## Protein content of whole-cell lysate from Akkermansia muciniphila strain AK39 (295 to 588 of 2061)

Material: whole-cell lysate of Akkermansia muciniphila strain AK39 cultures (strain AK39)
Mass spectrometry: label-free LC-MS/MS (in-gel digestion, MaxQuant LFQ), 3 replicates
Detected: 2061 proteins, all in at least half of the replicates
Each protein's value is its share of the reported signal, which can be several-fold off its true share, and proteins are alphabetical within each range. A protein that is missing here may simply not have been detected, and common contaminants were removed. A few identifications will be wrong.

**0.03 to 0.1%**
{"Gene or accession": "argB", "Description": "Acetylglutamate kinase"}
{"Gene or accession": "folD", "Description": "Bifunctional protein FolD"}
{"Gene or accession": "nuoD", "Description": "NADH-quinone oxidoreductase subunit D"}
{"Gene or accession": "rplL", "Description": "Large ribosomal subunit protein bL12"}
{"Gene or accession": "WP_012419301.1", "Description": "small basic protein"}
{"Gene or accession": "WP_012419576.1", "Description": "KpsF/GutQ family sugar-phosphate isomerase"}
{"Gene or accession": "WP_012419757.1", "Description": "phosphoglycerate dehydrogenase"}
{"Gene or accession": "WP_012419766.1", "Description": "flotillin-like protein FloA"}
{"Gene or accession": "WP_012419864.1", "Description": "DNA polymerase III subunit beta"}
{"Gene or accession": "WP_012420029.1", "Description": "fumarate reductase/succinate dehydrogenase flavoprotein subunit"}
{"Gene or accession": "WP_012420088.1", "Description": "preprotein translocase subunit SecE"}
{"Gene or accession": "WP_012420366.1", "Description": "beta-ketoacyl-ACP synthase II"}
{"Gene or accession": "WP_012420895.1", "Description": "peptide deformylase"}
{"Gene or accession": "WP_012421179.1", "Description": "NADH-quinone oxidoreductase subunit C"}
{"Gene or accession": "WP_022197481.1", "Description": "tryptophan synthase subunit beta"}
{"Gene or accession": "WP_022197884.1", "Description": "ATP-dependent Clp protease proteolytic subunit"}
{"Gene or accession": "WP_022197928.1", "Description": "hypothetical protein"}
{"Gene or accession": "WP_022197994.1", "Description": "HPr family phosphocarrier protein"}
{"Gene or accession": "WP_022198052.1", "Description": "ABC transporter ATP-binding protein"}
{"Gene or accession": "WP_022198536.1", "Description": "hypothetical protein"}
{"Gene or accession": "WP_022198577.1", "Description": "argininosuccinate synthase"}
{"Gene or accession": "WP_022395924.1", "Description": "hypothetical protein"}
{"Gene or accession": "WP_022395928.1", "Description": "hypothetical protein"}
{"Gene or accession": "WP_022396050.1", "Description": "RrF2 family transcriptional regulator"}
{"Gene or accession": "WP_022396095.1", "Description": "3-isopropylmalate dehydrogenase"}
{"Gene or accession": "WP_022396132.1", "Description": "6-phosphofructokinase"}
{"Gene or accession": "WP_022396140.1", "Description": "imidazole glycerol phosphate synthase subunit HisH"}
{"Gene or accession": "WP_022396162.1", "Description": "polymer-forming cytoskeletal protein"}
{"Gene or accession": "WP_022396211.1", "Description": "UDP-glucose/GDP-mannose dehydrogenase family protein"}
{"Gene or accession": "WP_022396300.1", "Description": "ribosome recycling factor"}
{"Gene or accession": "WP_022396360.1", "Description": "HAD family hydrolase"}
{"Gene or accession": "WP_022396374.1", "Description": "FHA domain-containing protein"}
{"Gene or accession": "WP_022396393.1", "Description": "prepilin-type N-terminal cleavage/methylation domain-containing protein"}
{"Gene or accession": "WP_022396483.1", "Description": "hypothetical protein"}
{"Gene or accession": "WP_022396528.1", "Description": "MFS transporter"}
{"Gene or accession": "WP_022396633.1", "Description": "type II secretion system F family protein"}
{"Gene or accession": "WP_022396635.1", "Description": "GspE/PulE family protein"}
{"Gene or accession": "WP_022396684.1", "Description": "DoxX family membrane protein"}
{"Gene or accession": "WP_022396699.1", "Description": "bifunctional methylenetetrahydrofolate dehydrogenase/methenyltetrahydrofolate cyclohydrolase FolD"}
{"Gene or accession": "WP_022396763.1", "Description": "tryptophan synthase subunit beta"}
{"Gene or accession": "WP_022396832.1", "Description": "acetylornithine transaminase"}
{"Gene or accession": "WP_022396916.1", "Description": "transcription termination factor NusA"}
{"Gene or accession": "WP_022396917.1", "Description": "translation initiation factor IF-2"}
{"Gene or accession": "WP_022396922.1", "Description": "peptidylprolyl isomerase"}
{"Gene or accession": "WP_022396939.1", "Description": "tetratricopeptide repeat protein"}
{"Gene or accession": "WP_022396966.1", "Description": "4-hydroxy-tetrahydrodipicolinate synthase"}
{"Gene or accession": "WP_022396971.1", "Description": "ABC transporter ATP-binding protein"}
{"Gene or accession": "WP_022397076.1", "Description": "Gfo/Idh/MocA family oxidoreductase"}
{"Gene or accession": "WP_022397246.1", "Description": "phosphoribosylanthranilate isomerase"}
{"Gene or accession": "WP_022397327.1", "Description": "hypothetical protein"}
{"Gene or accession": "WP_022397396.1", "Description": "M3 family metallopeptidase"}
{"Gene or accession": "WP_022397497.1", "Description": "tyrosine--tRNA ligase"}
{"Gene or accession": "WP_022397507.1", "Description": "saccharopine dehydrogenase family protein"}
{"Gene or accession": "WP_022397519.1", "Description": "ABC transporter ATP-binding protein/permease"}
{"Gene or accession": "WP_022397530.1", "Description": "type IV pilus twitching motility protein PilT"}
{"Gene or accession": "WP_022397542.1", "Description": "F0F1 ATP synthase subunit alpha"}
{"Gene or accession": "WP_022397558.1", "Description": "KpsF/GutQ family sugar-phosphate isomerase"}
{"Gene or accession": "WP_022397580.1", "Description": "hypothetical protein"}
{"Gene or accession": "WP_022397594.1", "Description": "biopolymer transporter ExbD"}
{"Gene or accession": "WP_022397631.1", "Description": "flotillin family protein"}
{"Gene or accession": "WP_022397653.1", "Description": "flavin reductase"}
{"Gene or accession": "WP_022397716.1", "Description": "D-alanine--D-alanine ligase"}
{"Gene or accession": "WP_022397738.1", "Description": "hypothetical protein"}
{"Gene or accession": "WP_022397756.1", "Description": "OsmC family protein"}
{"Gene or accession": "WP_022397757.1", "Description": "hypothetical protein"}
{"Gene or accession": "WP_022397800.1", "Description": "DUF4982 domain-containing protein"}
{"Gene or accession": "WP_022397820.1", "Description": "histidine triad nucleotide-binding protein"}
{"Gene or accession": "WP_022398008.1", "Description": "thioredoxin family protein"}
{"Gene or accession": "WP_022398063.1", "Description": "YggS family pyridoxal phosphate-dependent enzyme"}
{"Gene or accession": "WP_022398072.1", "Description": "SufE family protein"}
{"Gene or accession": "WP_022398117.1", "Description": "bifunctional phosphoribosylaminoimidazolecarboxamide formyltransferase/IMP cyclohydrolase"}
{"Gene or accession": "WP_022398188.1", "Description": "prolipoprotein diacylglyceryl transferase"}
{"Gene or accession": "WP_022398206.1", "Description": "hypothetical protein"}
{"Gene or accession": "WP_022398236.1", "Description": "aspartate kinase"}
{"Gene or accession": "WP_022398263.1", "Description": "NAD(P)-dependent oxidoreductase"}
{"Gene or accession": "WP_022398335.1", "Description": "VOC family protein"}
{"Gene or accession": "WP_031930442.1", "Description": "hypothetical protein"}
{"Gene or accession": "WP_046434524.1", "Description": "ATP-dependent Clp protease ATP-binding subunit ClpX"}
{"Gene or accession": "WP_046436712.1", "Description": "F0F1 ATP synthase subunit delta"}
{"Gene or accession": "WP_046436759.1", "Description": "biopolymer transporter ExbD"}
{"Gene or accession": "WP_046437583.1", "Description": "ATP-binding cassette domain-containing protein"}
{"Gene or accession": "WP_065528798.1", "Description": "carboxylating nicotinate-nucleotide diphosphorylase"}
{"Gene or accession": "WP_065529996.1", "Description": "type B 50S ribosomal protein L36"}
{"Gene or accession": "WP_094136914.1", "Description": "ATP synthase F0 subunit B"}
{"Gene or accession": "WP_094139629.1", "Description": "MotA/TolQ/ExbB proton channel family protein"}
{"Gene or accession": "WP_094140690.1", "Description": "hypothetical protein"}
{"Gene or accession": "WP_102711411.1", "Description": "KH domain-containing protein"}
{"Gene or accession": "WP_102713851.1", "Description": "sodium ion-translocating decarboxylase subunit beta"}
{"Gene or accession": "WP_102721034.1", "Description": "isoleucine--tRNA ligase"}
{"Gene or accession": "WP_102721039.1", "Description": "3-deoxy-manno-octulosonate cytidylyltransferase"}
{"Gene or accession": "WP_102721071.1", "Description": "hypothetical protein"}
{"Gene or accession": "WP_102721140.1", "Description": "succinate dehydrogenase cytochrome b subunit"}
{"Gene or accession": "WP_102721148.1", "Description": "DUF5110 domain-containing protein"}
{"Gene or accession": "WP_102721202.1", "Description": "adenosylhomocysteinase"}
{"Gene or accession": "WP_102721220.1", "Description": "tetratricopeptide repeat protein"}
{"Gene or accession": "WP_102721221.1", "Description": "hypothetical protein"}
{"Gene or accession": "WP_102721222.1", "Description": "Amuc_1100 family pilus-like protein"}
{"Gene or accession": "WP_102721342.1", "Description": "GTP cyclohydrolase FolE2"}
{"Gene or accession": "WP_102721366.1", "Description": "2-isopropylmalate synthase"}
{"Gene or accession": "WP_102721369.1", "Description": "ATP-dependent Clp protease ATP-binding subunit"}
{"Gene or accession": "WP_102721396.1", "Description": "proline--tRNA ligase"}
{"Gene or accession": "WP_102721442.1", "Description": "helix-turn-helix domain-containing protein"}
{"Gene or accession": "WP_102721452.1", "Description": "hypothetical protein"}
{"Gene or accession": "WP_102721508.1", "Description": "signal recognition particle protein"}
{"Gene or accession": "WP_102721516.1", "Description": "family 20 glycosylhydrolase"}
{"Gene or accession": "WP_102721531.1", "Description": "6-carboxytetrahydropterin synthase"}
{"Gene or accession": "WP_102721564.1", "Description": "YebC/PmpR family DNA-binding transcriptional regulator"}
{"Gene or accession": "WP_102721685.1", "Description": "lysine--tRNA ligase"}
{"Gene or accession": "WP_102721714.1", "Description": "glycine--tRNA ligase"}
{"Gene or accession": "WP_102721724.1", "Description": "ornithine carbamoyltransferase"}
{"Gene or accession": "WP_102721729.1", "Description": "tetratricopeptide repeat protein"}
{"Gene or accession": "WP_102721739.1", "Description": "threonine--tRNA ligase"}
{"Gene or accession": "WP_102721757.1", "Description": "DNA gyrase subunit A"}
{"Gene or accession": "WP_102721758.1", "Description": "DNA topoisomerase (ATP-hydrolyzing) subunit B"}
{"Gene or accession": "WP_102721767.1", "Description": "histidinol dehydrogenase"}
{"Gene or accession": "WP_102721773.1", "Description": "hypothetical protein"}
{"Gene or accession": "WP_102721803.1", "Description": "dihydrolipoyl dehydrogenase"}
{"Gene or accession": "WP_102721838.1", "Description": "RidA family protein"}
{"Gene or accession": "WP_102721840.1", "Description": "leucine--tRNA ligase"}
{"Gene or accession": "WP_102721845.1", "Description": "HDIG domain-containing protein"}
{"Gene or accession": "WP_102721856.1", "Description": "hypothetical protein"}
{"Gene or accession": "WP_102721863.1", "Description": "2,3-bisphosphoglycerate-independent phosphoglycerate mutase"}
{"Gene or accession": "WP_102721875.1", "Description": "ABC transporter ATP-binding protein"}
{"Gene or accession": "WP_102721888.1", "Description": "hypothetical protein"}
{"Gene or accession": "WP_102721928.1", "Description": "dethiobiotin synthase"}
{"Gene or accession": "WP_102721947.1", "Description": "bifunctional 3,4-dihydroxy-2-butanone-4-phosphate synthase/GTP cyclohydrolase II"}
{"Gene or accession": "WP_102721949.1", "Description": "signal recognition particle-docking protein FtsY"}
{"Gene or accession": "WP_102721968.1", "Description": "aldo/keto reductase"}
{"Gene or accession": "WP_102721982.1", "Description": "class I SAM-dependent rRNA methyltransferase"}
{"Gene or accession": "WP_102721985.1", "Description": "type 1 glutamine amidotransferase domain-containing protein"}
{"Gene or accession": "WP_102721998.1", "Description": "hypothetical protein"}
{"Gene or accession": "WP_102722081.1", "Description": "adenylosuccinate lyase"}
{"Gene or accession": "WP_102722090.1", "Description": "metallophosphatase family protein"}
{"Gene or accession": "WP_102722091.1", "Description": "formate--tetrahydrofolate ligase"}
{"Gene or accession": "WP_102722098.1", "Description": "serine protease"}
{"Gene or accession": "WP_102722100.1", "Description": "3-isopropylmalate dehydratase large subunit"}
{"Gene or accession": "WP_102722128.1", "Description": "DUF5343 domain-containing protein"}
{"Gene or accession": "WP_102722157.1", "Description": "phosphoribosyl-AMP cyclohydrolase"}
{"Gene or accession": "WP_102722165.1", "Description": "1-acyl-sn-glycerol-3-phosphate acyltransferase"}
{"Gene or accession": "WP_102722199.1", "Description": "hypothetical protein"}
{"Gene or accession": "WP_102722227.1", "Description": "DNA topoisomerase III"}
{"Gene or accession": "WP_102722231.1", "Description": "aconitate hydratase AcnA"}
{"Gene or accession": "WP_102722311.1", "Description": "serine/threonine protein kinase"}
{"Gene or accession": "WP_102722486.1", "Description": "RNA-binding protein"}
{"Gene or accession": "WP_102722490.1", "Description": "carbon-nitrogen hydrolase"}
{"Gene or accession": "WP_102722504.1", "Description": "MG2 domain-containing protein"}
{"Gene or accession": "WP_102722582.1", "Description": "16S rRNA (uracil(1498)-N(3))-methyltransferase"}
{"Gene or accession": "WP_102722662.1", "Description": "glycine cleavage system aminomethyltransferase GcvT"}
{"Gene or accession": "WP_102722735.1", "Description": "prepilin-type N-terminal cleavage/methylation domain-containing protein"}
{"Gene or accession": "WP_102722769.1", "Description": "membrane protein insertase YidC"}
{"Gene or accession": "WP_102722791.1", "Description": "inositol monophosphatase"}
{"Gene or accession": "WP_102722832.1", "Description": "NADH-quinone oxidoreductase subunit NuoF"}
{"Gene or accession": "WP_102722839.1", "Description": "acyl-CoA thioesterase"}
{"Gene or accession": "WP_102722859.1", "Description": "phosphoribosylformylglycinamidine synthase subunit PurL"}
{"Gene or accession": "WP_102722871.1", "Description": "6-phosphofructokinase"}
{"Gene or accession": "WP_102722899.1", "Description": "GNAT family N-acetyltransferase"}
{"Gene or accession": "WP_102722916.1", "Description": "hypothetical protein"}
{"Gene or accession": "WP_102728771.1", "Description": "pyruvate carboxylase subunit B"}
{"Gene or accession": "WP_102728775.1", "Description": "NUDIX domain-containing protein"}
{"Gene or accession": "WP_102732022.1", "Description": "thiazole synthase"}
{"Gene or accession": "WP_102733210.1", "Description": "hypothetical protein"}
{"Gene or accession": "WP_102733387.1", "Description": "L-fucose isomerase"}
{"Gene or accession": "WP_102733732.1", "Description": "carbamoyl-phosphate synthase large subunit"}
{"Gene or accession": "WP_102734093.1", "Description": "NAD(P)H-dependent oxidoreductase"}
{"Gene or accession": "WP_102734220.1", "Description": "Hsp33 family molecular chaperone HslO"}
{"Gene or accession": "WP_102734352.1", "Description": "fumarate hydratase"}
{"Gene or accession": "WP_102734499.1", "Description": "hypothetical protein"}
{"Gene or accession": "WP_102734578.1", "Description": "DEAD/DEAH box helicase"}
{"Gene or accession": "WP_102734742.1", "Description": "beta-N-acetylglucosaminidase domain-containing protein"}
{"Gene or accession": "WP_102734784.1", "Description": "CTP synthase"}
{"Gene or accession": "WP_102734829.1", "Description": "ABC transporter ATP-binding protein"}
{"Gene or accession": "WP_102734858.1", "Description": "aminomethyl-transferring glycine dehydrogenase"}
{"Gene or accession": "WP_102734957.1", "Description": "FHA domain-containing protein"}
{"Gene or accession": "WP_102734964.1", "Description": "preprotein translocase subunit SecG"}
{"Gene or accession": "WP_102749521.1", "Description": "hypothetical protein"}
{"Gene or accession": "WP_128153701.1", "Description": "type IV pilus twitching motility protein PilT"}
{"Gene or accession": "WP_128153792.1", "Description": "L,D-transpeptidase family protein"}
{"Gene or accession": "WP_128153880.1", "Description": "tetratricopeptide repeat protein"}
{"Gene or accession": "WP_146018178.1", "Description": "helix-turn-helix domain-containing protein"}
{"Gene or accession": "WP_146018190.1", "Description": "C4-type zinc ribbon domain-containing protein"}
{"Gene or accession": "WP_146018274.1", "Description": "hypothetical protein"}
{"Gene or accession": "WP_146019625.1", "Description": "hypothetical protein"}
{"Gene or accession": "WP_146019678.1", "Description": "hypothetical protein"}
{"Gene or accession": "WP_161994055.1", "Description": "insulinase family protein"}
{"Gene or accession": "WP_161994136.1", "Description": "thioredoxin family protein"}
{"Gene or accession": "WP_161994145.1", "Description": "NAD(+)/NADH kinase"}
{"Gene or accession": "WP_180970920.1", "Description": "sulfite reductase subunit alpha"}
{"Gene or accession": "WP_180970959.1", "Description": "polyphenol oxidase family protein"}
{"Gene or accession": "WP_180971007.1", "Description": "cob(I)yrinic acid a,c-diamide adenosyltransferase"}
{"Gene or accession": "WP_180971011.1", "Description": "insulinase family protein"}
{"Gene or accession": "WP_180971071.1", "Description": "redoxin domain-containing protein"}
{"Gene or accession": "WP_180971099.1", "Description": "GreA/GreB family elongation factor"}
{"Gene or accession": "WP_180971117.1", "Description": "galactokinase"}
{"Gene or accession": "WP_180971141.1", "Description": "PDZ domain-containing protein"}
{"Gene or accession": "WP_197736720.1", "Description": "F0F1 ATP synthase subunit beta"}
{"Gene or accession": "WP_205074108.1", "Description": "RNA polymerase sigma factor RpoD"}
{"Gene or accession": "WP_219723852.1", "Description": "L-threonine 3-dehydrogenase"}
{"Gene or accession": "WP_232051399.1", "Description": "bifunctional glutamate N-acetyltransferase/amino-acid acetyltransferase ArgJ"}
{"Gene or accession": "WP_240454290.1", "Description": "acetylglutamate kinase"}
{"Gene or accession": "WP_240454308.1", "Description": "translation initiation factor IF-3"}
{"Gene or accession": "WP_240454310.1", "Description": "Lrp/AsnC family transcriptional regulator"}
{"Gene or accession": "WP_240454348.1", "Description": "ribonuclease PH"}
{"Gene or accession": "WP_240454352.1", "Description": "transketolase"}
{"Gene or accession": "WP_240454376.1", "Description": "sodium/solute symporter"}
{"Gene or accession": "WP_240454384.1", "Description": "alanine--tRNA ligase"}
{"Gene or accession": "WP_249741872.1", "Description": "ATP-dependent zinc metalloprotease FtsH"}
{"Gene or accession": "WP_256943663.1", "Description": "twin-arginine translocase TatA/TatE family subunit"}

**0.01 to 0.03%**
{"Id": "bioD", "Name": "ATP-dependent dethiobiotin synthetase BioD"}
{"Id": "lpxA", "Name": "Acyl-[acyl-carrier-protein]--UDP-N-acetylglucosamine O-acyltransferase"}
{"Id": "rpmF", "Name": "Large ribosomal subunit protein bL32"}
{"Id": "WP_012420002.1", "Name": "30S ribosome-binding factor RbfA"}
{"Id": "WP_012420269.1", "Name": "hypothetical protein"}
{"Id": "WP_022197331.1", "Name": "Mrp/NBP35 family ATP-binding protein"}
{"Id": "WP_022198477.1", "Name": "phosphoribosylformylglycinamidine cyclo-ligase"}
{"Id": "WP_022198539.1", "Name": "YdjY domain-containing protein"}
{"Id": "WP_022395958.1", "Name": "bifunctional proline dehydrogenase/L-glutamate gamma-semialdehyde dehydrogenase"}
{"Id": "WP_022396016.1", "Name": "ribonuclease P protein component"}
{"Id": "WP_022396299.1", "Name": "UMP kinase"}
{"Id": "WP_022396365.1", "Name": "class II fructose-bisphosphate aldolase"}
{"Id": "WP_022396547.1", "Name": "diadenylate cyclase CdaA"}
{"Id": "WP_022396666.1", "Name": "NADH-quinone oxidoreductase subunit J"}
{"Id": "WP_022396811.1", "Name": "efflux RND transporter periplasmic adaptor subunit"}
{"Id": "WP_022396815.1", "Name": "2-oxo acid dehydrogenase subunit E2"}
{"Id": "WP_022397001.1", "Name": "ParA family protein"}
{"Id": "WP_022397011.1", "Name": "hypothetical protein"}
{"Id": "WP_022397043.1", "Name": "diaminopimelate epimerase"}
{"Id": "WP_022397250.1", "Name": "sodium-translocating pyrophosphatase"}
{"Id": "WP_022397528.1", "Name": "phage holin family protein"}
{"Id": "WP_022397555.1", "Name": "hypothetical protein"}
{"Id": "WP_022397747.1", "Name": "1,4-dihydroxy-2-naphthoyl-CoA synthase"}
{"Id": "WP_022397792.1", "Name": "30S ribosomal protein S19"}
{"Id": "WP_022397970.1", "Name": "MarR family transcriptional regulator"}
{"Id": "WP_022397992.1", "Name": "efflux RND transporter permease subunit"}
{"Id": "WP_022398067.1", "Name": "dipeptidase"}
{"Id": "WP_022398095.1", "Name": "porphobilinogen synthase"}
{"Id": "WP_022398097.1", "Name": "response regulator transcription factor"}
{"Id": "WP_022398179.1", "Name": "response regulator transcription factor"}
{"Id": "WP_022398289.1", "Name": "PfkB family carbohydrate kinase"}
{"Id": "WP_046435245.1", "Name": "methionine--tRNA ligase"}
{"Id": "WP_046436091.1", "Name": "tryptophan--tRNA ligase"}
{"Id": "WP_046437838.1", "Name": "valine--tRNA ligase"}
{"Id": "WP_094137219.1", "Name": "type I methionyl aminopeptidase"}
{"Id": "WP_102721026.1", "Name": "acyl-ACP--UDP-N-acetylglucosamine O-acyltransferase"}
{"Id": "WP_102721136.1", "Name": "type III pantothenate kinase"}
{"Id": "WP_102721355.1", "Name": "glycine C-acetyltransferase"}
{"Id": "WP_102721374.1", "Name": "beta-N-acetylglucosaminidase domain-containing protein"}
{"Id": "WP_102721501.1", "Name": "SEL1-like repeat protein"}
{"Id": "WP_102721538.1", "Name": "hypothetical protein"}
{"Id": "WP_102721732.1", "Name": "UTP--glucose-1-phosphate uridylyltransferase"}
{"Id": "WP_102721846.1", "Name": "phosphate acyltransferase PlsX"}
{"Id": "WP_102721859.1", "Name": "valine--tRNA ligase"}
{"Id": "WP_102721957.1", "Name": "ribosome biogenesis GTPase Der"}
{"Id": "WP_102722159.1", "Name": "LPS assembly lipoprotein LptE"}
{"Id": "WP_102722214.1", "Name": "M42 family metallopeptidase"}
{"Id": "WP_102722315.1", "Name": "peptidoglycan-binding protein"}
{"Id": "WP_102722484.1", "Name": "L,D-transpeptidase"}
{"Id": "WP_102722494.1", "Name": "adenylosuccinate synthase"}
{"Id": "WP_102722565.1", "Name": "YicC family protein"}
{"Id": "WP_102722587.1", "Name": "hypothetical protein"}
{"Id": "WP_102722593.1", "Name": "bifunctional glutamate N-acetyltransferase/amino-acid acetyltransferase ArgJ"}
{"Id": "WP_102722594.1", "Name": "N-acetyl-gamma-glutamyl-phosphate reductase"}
{"Id": "WP_102722659.1", "Name": "sulfatase-like hydrolase/transferase"}
{"Id": "WP_102722663.1", "Name": "redox-regulated ATPase YchF"}
{"Id": "WP_102722753.1", "Name": "phosphoribosylglycinamide formyltransferase"}
{"Id": "WP_102722805.1", "Name": "hypothetical protein"}
{"Id": "WP_102722872.1", "Name": "single-strand selective monofunctional uracil-DNA glycosylase"}
{"Id": "WP_102722897.1", "Name": "Asp-tRNA(Asn)/Glu-tRNA(Gln) amidotransferase subunit GatA"}
{"Id": "WP_102732184.1", "Name": "ACP S-malonyltransferase"}
{"Id": "WP_102732197.1", "Name": "YicC family protein"}
{"Id": "WP_102733060.1", "Name": "sugar phosphate nucleotidyltransferase"}
{"Id": "WP_102733619.1", "Name": "hypothetical protein"}
{"Id": "WP_102733653.1", "Name": "redox-regulated ATPase YchF"}
{"Id": "WP_102734160.1", "Name": "GDP-L-fucose synthase"}
{"Id": "WP_102734474.1", "Name": "phosphoribosylglycinamide formyltransferase"}
{"Id": "WP_102734555.1", "Name": "hypothetical protein"}
{"Id": "WP_102735010.1", "Name": "formate--tetrahydrofolate ligase"}
{"Id": "WP_102735011.1", "Name": "NADP-dependent isocitrate dehydrogenase"}
{"Id": "WP_102752970.1", "Name": "hypothetical protein"}
{"Id": "WP_146017735.1", "Name": "hypothetical protein"}
{"Id": "WP_156340819.1", "Name": "autotransporter-associated beta strand repeat-containing protein"}
{"Id": "WP_180970968.1", "Name": "tetratricopeptide repeat protein"}
{"Id": "WP_180971131.1", "Name": "bifunctional hydroxymethylpyrimidine kinase/phosphomethylpyrimidine kinase"}
{"Id": "WP_180971140.1", "Name": "S1C family serine protease"}
{"Id": "WP_197736719.1", "Name": "peptide chain release factor 2"}
{"Id": "WP_205575901.1", "Name": "host nuclease inhibitor protein"}
{"Id": "WP_205597317.1", "Name": "efflux RND transporter periplasmic adaptor subunit"}
{"Id": "WP_240454302.1", "Name": "molybdopterin-dependent oxidoreductase"}
{"Id": "WP_240454319.1", "Name": "iron-containing alcohol dehydrogenase"}
{"Id": "WP_240454321.1", "Name": "RNA polymerase sigma factor"}
{"Id": "WP_240454350.1", "Name": "glutamine--tRNA ligase/YqeY domain fusion protein"}
{"Id": "WP_240454361.1", "Name": "transcription termination factor Rho"}
{"Id": "WP_240454364.1", "Name": "gamma carbonic anhydrase family protein"}
{"Id": "WP_240454372.1", "Name": "uroporphyrinogen-III C-methyltransferase"}
{"Id": "WP_249741869.1", "Name": "orotidine-5-phosphate decarboxylase"}